# Rel REL proto-oncogene, NF-kB subunit, Rattus norvegicus

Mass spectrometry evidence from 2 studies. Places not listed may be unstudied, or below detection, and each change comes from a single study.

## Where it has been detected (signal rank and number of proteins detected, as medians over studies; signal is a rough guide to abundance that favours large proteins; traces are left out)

- NR8383 cells  #2200 of 6000 (1 study)
- INS-1E cells  #6300 of 10000 (1 study)

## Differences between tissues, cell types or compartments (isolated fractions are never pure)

- Rattus norvegicus INS-1E cells; cytoplasm vs total lysate: 1.8× higher (n=3)